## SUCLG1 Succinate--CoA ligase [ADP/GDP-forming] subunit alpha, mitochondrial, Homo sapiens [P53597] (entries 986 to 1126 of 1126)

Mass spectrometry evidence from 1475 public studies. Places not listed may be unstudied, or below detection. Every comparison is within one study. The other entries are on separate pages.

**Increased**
  day 3 vs day 0 of doxycycline-induced NGN3 differentiation, in human NGN3-inducible iPSC-derived neurons (NGN3m line) differentiated in culture: 2.5-fold (n=3)
  day 5 vs day 0 of doxycycline-induced NGN3 differentiation, in human NGN3-inducible iPSC-derived neurons (NGN3m line) differentiated in culture: 3.3-fold (n=3)
  day 4 of differentiation vs day 0 iPSCs, in human Ff-I01 iPSCs differentiated into hepatocyte-like cells in 2D culture: 1.5-fold (n=2)
  day 7 of differentiation vs day 0 iPSCs, in human Ff-I01 iPSCs differentiated into hepatocyte-like cells in 2D culture: 2.4-fold (n=3)
  day 9 of differentiation vs day 0 iPSCs, in human Ff-I01 iPSCs differentiated into hepatocyte-like cells in 2D culture: 2.6-fold (n=3)
  day 11 of differentiation vs day 0 iPSCs, in human Ff-I01 iPSCs differentiated into hepatocyte-like cells in 2D culture: 3.3-fold (n=3); this study has 3 more such comparisons
  basal-out suspension culture vs Matrigel culture, both in differentiation medium for 6 days, in human jejunal enteroids derived from adult stem cells: 1.7-fold (n=4)
  apical-out suspension culture vs Matrigel culture, both in differentiation medium for 6 days, in human jejunal enteroids derived from adult stem cells: 2-fold (n=4)
  PMA vs untreated, in SNORD91A-inactivated cells, in human K562 cells with SNORD91A gene inactivated: 1.6-fold (n=4)
  differentiation day 4 (96 h) vs proliferating myoblasts (day -1), in immortalized human KM155C25 skeletal muscle satellite cells: 1.3-fold (n=3)
  MALAT1 knockdown vs negative control, in human LM3 hepatocellular carcinoma cells: 2-fold (n=3)
  LNCaP prostate cancer cells vs benign RWPE-1 cells, both in MEM, in human LNCaP prostate cancer cells vs human RWPE-1 benign prostate epithelial cells: 1.8-fold (n=3)
  compound T (48 h) vs DMSO, in human LNCaP cells: 1.5-fold (n=3)
  co-culture with neural progenitor cells vs spheroids alone, in human MCF-7 breast cancer cells FACS-sorted from 3D spheroids: 2-fold (n=4)
  palbociclib (7 days) vs DMSO, in serum-containing medium, in human MDA-MB-231 breast cancer cells: 1.3-fold (n=2)
  palbociclib (7 days) vs DMSO, serum-free medium for the last 24 h, in human MDA-MB-231 breast cancer cells: 1.5-fold (n=3)
  radioresistant vs parental (radiosensitive), in human MDA-MB-231 triple-negative breast cancer cells: 1.8-fold (n=3)
  PMA vs untreated, in human MO3.13 oligodendroglial cell line: 1.7-fold (n=3)
  IGF1 supplementation vs none, day 3 of differentiation, in primary human myotubes differentiated in culture from skeletal muscle myoblasts in serum-free medium: 1.9-fold (n=4)
  IGF1 supplementation vs none, day 5 of differentiation, in primary human myotubes differentiated in culture from skeletal muscle myoblasts in serum-free medium: 2.3-fold (n=4)
  IGF1 supplementation vs none, day 7 of differentiation, in primary human myotubes differentiated in culture from skeletal muscle myoblasts in serum-free medium: 2-fold (n=4)
  IGF1 supplementation vs none, day 8 of differentiation, in primary human myotubes differentiated in culture from skeletal muscle myoblasts in serum-free medium: 2-fold (n=4); this study has 4 more such comparisons
  day 59 duct-like organoids vs day 13 pancreatic progenitors, in pancreatic cells differentiated in vitro from human embryonic stem cell line HUES8: 2.4-fold (n=3)
  5 uM brequinar (24 h) vs DMSO, in human PaTu-8988T pancreatic cancer cells: 1.4-fold (n=3)
  day 8 vs day 0 of neuronal induction, 2D culture, in human ReNcell neural stem cells differentiated into neurons: 1.5-fold (n=2)
  day 18 vs day 0 of neuronal induction, 2D culture, in human ReNcell neural stem cells differentiated into neurons: 1.6-fold (n=2)
  day 3 vs day 0 of neuronal induction, 3D culture, in human ReNcell neural stem cells differentiated into neurons: 1.4-fold (n=2)
  day 8 vs day 0 of neuronal induction, 3D culture, in human ReNcell neural stem cells differentiated into neurons: 1.7-fold (n=2)
  day 18 vs day 0 of neuronal induction, 3D culture, in human ReNcell neural stem cells differentiated into neurons: 1.9-fold (n=2)
  FT671 vs DMSO, undifferentiated, in human SH-SY5Y neuroblastoma cells: 1.6-fold (n=3)
  retinoic acid in 10% FBS for 6 days vs undifferentiated, in human SH-SY5Y neuroblastoma cells: 1.7-fold (n=3)
  differentiation for 10 days vs undifferentiated, wild type, in human SH-SY5Y neuroblastoma cells: 2-fold (n=3)
  long-term endurance training vs untrained, in men, in vastus lateralis skeletal muscle of adult men: 1.4-fold (n=9)
  long-term endurance training vs untrained, in women, in vastus lateralis skeletal muscle of adult women: 1.4-fold (n=8)
  oxaliplatin vs untreated, both with scramble siRNA, in human SW620 colorectal cancer cells: 2.1-fold (n=3)
  oxaliplatin vs untreated, both with OGT knockdown, in human SW620 colorectal cancer cells: 2.5-fold (n=3)
  hypospermatogenesis vs obstructive azoospermia with normal spermatogenesis, in formalin-fixed paraffin-embedded testis biopsies from men with azoospermia: 2.1-fold (n=9)
  Sertoli cell only syndrome vs obstructive azoospermia with normal spermatogenesis, in formalin-fixed paraffin-embedded testis biopsies from men with azoospermia: 3.5-fold (n=9)
  MVA infection (12 h) vs mock-infected (12 h), in PMA-differentiated human THP-1 macrophages: 1.5-fold (n=2)
  MVA infection with cytosine arabinoside (12 h) vs mock-infected (12 h), in PMA-differentiated human THP-1 macrophages: 1.4-fold (n=2)
  PMA-differentiated M0 macrophages vs undifferentiated THP-1 monocytes, in PMA-differentiated human THP-1 macrophages vs human THP-1 cells: 1.9-fold (n=3)
  H2O2 (60 min) vs untreated, in chromatin fraction of human U2OS cells: 1.6-fold (n=4)
  reconditioning with whole blood vs decellularized, in tissue-engineered human veins: 2.7-fold (n=15)

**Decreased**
  Crohn's disease affected area vs control, in ascending colon biopsies from pediatric patients: 1.9-fold (n=32)
  ulcerative colitis affected area vs control, in ascending colon biopsies from pediatric patients: 2.3-fold (n=30)
  Crohn's disease affected area vs non-affected area, in ascending colon biopsies from pediatric patients: 1.8-fold (n=32)
  EBV infection (2 days) vs uninfected, in primary B cells isolated from human peripheral blood and cultured: 1.5-fold (n=3)
  EBV infection (4 days) vs uninfected, in primary B cells isolated from human peripheral blood and cultured: 1.9-fold (n=3)
  EBV infection (7 days) vs uninfected, in primary B cells isolated from human peripheral blood and cultured: 1.8-fold (n=3)
  EBV infection (14 days) vs uninfected, in primary B cells isolated from human peripheral blood and cultured: 1.7-fold (n=3)
  EBV infection (28 days) vs uninfected, in primary B cells isolated from human peripheral blood and cultured: 1.6-fold (n=3)
  c9+FTLD-TDP vs healthy control, in brain tissue from human donors: 2.3-fold (n=10)
  BT-549 triple-negative breast cancer cells vs non-tumorigenic MCF-10A cells, in human BT-549 breast cancer cells vs human MCF-10A breast epithelial cells: 5-fold (n=9)
  3D culture vs 2D culture, in human C3A hepatocellular carcinoma cells: 1.5-fold (n=3)
  hESC-macrophage engraftment vs no macrophages, day 3, in engineered cardiac microtissues from human embryonic stem cell-derived cardiomyocytes and fibroblasts: 1.5-fold (n=7)
  hESC-macrophage engraftment vs no macrophages, day 14, in engineered cardiac microtissues from human embryonic stem cell-derived cardiomyocytes and fibroblasts: 1.5-fold (n=9)
  colorectal cancer vs adenoma, in colorectal carcinoma tissue vs colorectal adenoma tissue: 1.6-fold (n=30)
  colorectal adenocarcinoma vs matched benign colonic mucosa, in colorectal adenocarcinoma tissue of colorectal cancer patients vs colonic mucosa of colorectal cancer patients: 1.7-fold (n=15)
  GC7 vs untreated, in human DU145 prostate cancer cells: 2.5-fold (n=3)
  cerebral amyloid angiopathy vs non-demented controls (Braak 0-3), in frontal cortex tissue homogenates from human donors: 2-fold (n=5)
  HNF4A DNA-binding domain deletion vs wild type, at day 9, in hepatic progenitor cells (day 9 of differentiation) derived from human embryonic stem cells: 1.5-fold (n=4)
  HNF4A DNA-binding domain deletion vs wild type, at day 16, in immature hepatocytes (day 16 of differentiation) derived from human embryonic stem cells: 1.8-fold (n=4)
  elesclomol with CuCl2 vs vehicle (DMSO), in human HT-1080 fibrosarcoma cells: 1.3-fold (n=3)
  hydrogen peroxide (2 h, lysed 24 h later) vs untreated, in proliferative early-passage human IMR90 lung fibroblasts: 1.5-fold (n=3)
  iPSC 201B7 vs parental dermal fibroblasts, in human induced pluripotent stem cells 201B7 vs human dermal fibroblasts HDF1388 in culture: 1.9-fold (n=3)
  Crohn's disease vs healthy control, in intestinal biopsies (ileum or colon) from newly diagnosed, treatment-naive patients and healthy controls: 1.7-fold (n=67)
  chronic BRAF-inhibitor resistant vs parental, both DMSO-treated, in human K029A melanoma cells: 1.4-fold (n=3)
  chromophobe renal cell carcinoma tumour vs adjacent healthy kidney tissue, in adjacent non-tumour kidney tissue from patients with chromophobe renal cell carcinoma: 2.1-fold (n=10)
  diabetic kidney disease vs non-diseased kidney, in formalin-fixed paraffin-embedded kidney explant tissue from humans: 2.2-fold (n=5)
  day 34 vs day 22 of differentiation, in kidney organoids differentiated from human induced pluripotent stem cells: 1.5-fold (n=3)
  hepatocellular carcinoma tumor vs adjacent non-tumor tissue, in liver tissue from patients with hepatocellular carcinoma: 2-fold (n=124)
  hepatocellular carcinoma tumor vs matched adjacent non-tumor tissue, in liver tissue of hepatocellular carcinoma patients: 1.6-fold (n=8)
  lymphocyte-rich hepatocellular carcinoma vs adjacent normal tissue, in formalin-fixed paraffin-embedded liver tissue from patients with hepatocellular carcinoma: 3.8-fold (n=13)
  severe alcohol-related hepatitis vs healthy liver, in RIPA-soluble protein fraction of human liver tissue: 2.3-fold (n=11)
  lung adenocarcinoma vs matched adjacent normal lung, in surgically resected lung tissue from lung adenocarcinoma patients: 1.8-fold (n=22)
  fibrotic honeycomb airways vs non-fibrotic control airways, in airway cells laser-microdissected from human lung tissue sections: 1.8-fold (n=6)
  TGF-β1 (10 days) vs untreated, in human MCF10A cells: 1.3-fold (n=2)
  TR-57 (150 nM, 48 h) vs DMSO vehicle, in human MDA-MB-231 triple-negative breast cancer cells: 4.1-fold (n=11)
  MDA-MB-231 triple-negative breast cancer cells vs non-tumorigenic MCF-10A cells, in human MDA-MB-231 breast cancer cells vs human MCF-10A breast epithelial cells: 4.7-fold (n=9)
  formalin-fixed paraffin-embedded vs fresh frozen preservation, in WHO grade I meningioma tumour tissue from patients: 2.5-fold (n=8)
  acinar cell carcinoma vs normal, in formalin-fixed paraffin-embedded pancreas tissue from people: 1.7-fold (n=9)
  pancreatoblastoma vs normal, in formalin-fixed paraffin-embedded pancreas tissue from people: 2.6-fold (n=9)
  pancreatic ductal adenocarcinoma vs normal, in formalin-fixed paraffin-embedded pancreas tissue from people: 2.4-fold (n=9)
  48 h after enzymatic dissociation vs undissociated monolayer, in human induced pluripotent stem cell-derived retinal pigment epithelium monolayers: 1.4-fold (n=3)
  periprosthetic joint infection vs non-infectious arthroplasty failure, in sonicate fluid from arthroplasty components removed at revision surgery from people: 2.1-fold (n=24)
  severe obesity vs non-obese controls, in visceral abdominal adipose tissue of adults: 1.5-fold (n=16)

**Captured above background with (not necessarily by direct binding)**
  HA-SARS-CoV ORF3b pull-down vs control pull-down, in anti-HA pull-downs from human A549 cells expressing HA-tagged viral proteins: quantified only in SARS ORF3b (n=4)
  PHB2-BirA*-Flag pull-down vs BirA*-Flag alone, in streptavidin pull-downs from human cultured cells expressing BirA*-Flag fusions: 3.7-fold (n=3)
  anti-p62 immunoprecipitation vs IgG control, trisomy 13 cells with bafilomycin A1, in immunoprecipitates from human HCT116 colon carcinoma cells: quantified only in 13/3 p62 BafA1 (n=4)
  L444P GCase pull-down vs empty vector control, in anti-FLAG pull-downs from human Flp-In T-REx HEK293 cells inducibly expressing V5-FLAG-tagged GCase or empty vector: 3.5-fold (n=2)
  HA-CCDC127 pull-down vs mock, both in FAM136A knockout cells, in anti-HA immunoprecipitates from human HEK293 Flp-In T-REx FAM136A knockout cells grown on glucose: quantified only in HA-CCDC127 (n=4)
  GTPBP5::FLAG pull-down vs control HEK293T FLAG pull-down, in anti-FLAG pull-downs from mitochondria of human HEK293T Flp-In T-REx cells: quantified only in GTPBP5::FLAG bait (n=2)
  Af1521 beads vs empty beads, with wild-type PARP14 expressed, in Af1521 macrodomain pull-downs from human HEK293T cells expressing YFP-PARP14 vs empty control-bead pull-downs from human HEK293T cells expressing YFP-PARP14: 2.5-fold (n=5, technical repeats)
  Af1521 beads vs empty beads, with macrodomain 1 mutant PARP14 expressed, in Af1521 macrodomain pull-downs from human HEK293T cells expressing YFP-PARP14 vs empty control-bead pull-downs from human HEK293T cells expressing YFP-PARP14: 2.5-fold (n=5, technical repeats)
  AIFM1-HA pull-down vs mock, in anti-HA pull-downs from human HEK293T AIFM1 knockout cells: quantified only in AIFM1-HA (n=4)
  NUDT5 Y74F-3xFlag pull-down vs untagged control pull-down, in anti-FLAG pull-downs from human HEK293T cells: 2-fold (n=3, technical repeats)
  PRICKLE2 miniTurboID vs miniTurboID alone, in streptavidin pull-downs of biotinylated proteins from human HEK293 T-REx cells expressing miniTurboID-V5: 2.9-fold (n=5)
  single-stranded DNA oligomer 034 pull-down vs beads only, in lysates of interferon-treated, differentiated HBV-replicating HepG2H1.3 cells, pulled down with streptavidin beads: 6.2-fold (n=4)
  double-stranded DNA oligomer 033 pull-down vs beads only, in lysates of interferon-treated, differentiated HBV-replicating HepG2H1.3 cells, pulled down with streptavidin beads: 2.2-fold (n=4)
  ATG7(2) pull-down vs empty vector pull-down, in anti-FLAG pull-downs from human Huh7 cells: 2-fold (n=3)
  ATG7(2) pull-down vs uninduced control pull-down, in anti-FLAG pull-downs from human Huh7 cells: 2.8-fold (n=3)
  STAT1-TurboID vs TurboID-GFP, no IFN-α2, in streptavidin pull-downs of biotinylated proteins from human MRC-5/hTERT lung fibroblasts expressing TurboID fusions: quantified only in STAT1 0 min (n=3)
  STAT1-TurboID vs TurboID-GFP, both with IFN-α2 for 20 min, in streptavidin pull-downs of biotinylated proteins from human MRC-5/hTERT lung fibroblasts expressing TurboID fusions: quantified only in STAT1 20 min (n=3)
  anti-SUMO2/3 IP vs control IgG IP, in SENP3 knockout cells, in immunoprecipitates from human U2OS cells: 2.1-fold (n=3)
  MX2-TurboID fusion vs TurboID released from MX2 (T2A control), both infected with HSV-1, in streptavidin pull-downs of biotinylated proteins from human U87-MG cells expressing doxycycline-induced MX2 constructs with TurboID: quantified only in MX2 HSV-1 (n=4)

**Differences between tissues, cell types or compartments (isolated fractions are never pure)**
  embryonal carcinoma cells vs foreskin fibroblasts, in Homo sapiens: 2.1-fold lower (n=3)
  primary adipocytes vs stromal vascular fraction, in Homo sapiens: 2.9-fold higher (n=7)
  heparin cation exchange peak vs protein extract, in guanidine-HCl extracts of thoracic aortic aneurysm tissue from patients: 3.2-fold higher (n=4)
  density fraction 7 (mitochondria-enriched EVs) vs fraction 4 (endo-lysosomal-enriched EVs), in extracellular vesicles isolated by density gradient from postmortem brain tissue of individuals with Alzheimer's disease: 19-fold higher (n=8)
  density fraction 8 vs fraction 1, in extracellular vesicles isolated by density gradient from postmortem brain tissue of individuals with Alzheimer's disease: 45-fold higher (n=5)
  membrane/organelle fraction vs cytosol, resting cells, in Homo sapiens CD4+ T cells: 5.1-fold higher (n=3)
  CD8+ T cells vs B cells, in Homo sapiens: 1.5-fold higher (n=4)
  nucleus vs cytoplasm in mock-infected cells, in Homo sapiens cultured cells: 5.9-fold lower (n=4)
  cultured fibroblasts vs cultured keratinocytes, in Homo sapiens: 1.9-fold lower (n=5)
  embryonic stem cells vs foreskin fibroblasts, in Homo sapiens: 1.9-fold lower (n=3)
  fibroblasts vs iPSCs, in Homo sapiens: 1.8-fold higher (n=3)
  foreskin fibroblasts vs H9 embryonic stem cells, in Homo sapiens: 1.5-fold higher (n=3)
  nuclear vs cytoplasmic fraction, mock-infected, in Homo sapiens foreskin fibroblasts: 5.1-fold lower (n=3)
  nuclear fraction vs cytoplasmic fraction, in Homo sapiens HEK293F cells: 13-fold lower (n=4)
  microsomes vs cell lysate, in human HEK293T cells expressing cleavable epitope-tagged REEP5: 2.3-fold lower (n=3)
  microsomes vs cell lysate, in human HEK293T cells expressing cleavable epitope-tagged SEC61b: 3.5-fold lower (n=3)
  hepatic stellate cells vs hepatocytes, in Homo sapiens: 7.9-fold lower (n=3)
  HepG2 cells vs PH5CH hepatocytes, in Homo sapiens: 1.9-fold higher (n=3)
  HT-29 cells vs iPSCs, in Homo sapiens: 2.2-fold higher (n=3)
  Huh-7 Lunet hepatoma cells vs HEK293 cells, in Homo sapiens: 1.6-fold lower (n=4)
  HUVECs vs iPSCs, in Homo sapiens: 2-fold higher (n=3)
  30,000 g pellet vs 10,000 g pellet, in extracellular vesicles from conditioned medium of human Jurkat cells: 3.4-fold lower (n=3)
  KURAMOCHI vs OVSAHO cells, in Homo sapiens: 1.8-fold higher (n=6)
  KURAMOCHI vs NIHOVCAR3 cells, in Homo sapiens: 2-fold higher (n=6)
  liver sinusoidal endothelial cells vs hepatocytes, in Homo sapiens: 15-fold lower (n=3)
  MCF-7 vs HEK293 cells, in Homo sapiens: 2.5-fold higher (n=3)
  MoVes vs small EVs, in extracellular vesicles from human MDA-MB-231 breast cancer cells: 28-fold higher (n=3)
  monocytes vs CD8+ T cells, in Homo sapiens: 1.9-fold lower (n=4)
  nucleus vs whole cell input, in human neural stem cells: 4.5-fold lower (n=4)
  nucleus vs cytosol, in human neural stem cells: 5.3-fold lower (n=4)
  stroma vs tumor epithelium, in Homo sapiens: 1.6-fold lower (n=15)
  RKO cells vs iPSCs, in Homo sapiens: 1.4-fold higher (n=3)
  SCC-25 cells vs HSC-6 cells, in Homo sapiens: 1.5-fold lower (n=3)
  type II vs type I fibers, before training, in Homo sapiens skeletal muscle: 1.5-fold lower (n=12)
  subacromial bursa vs supraspinatus tendon, in Homo sapiens: 2.7-fold higher (n=7)
  visceral vs subcutaneous adipose tissue, in Homo sapiens: 1.5-fold higher (n=32)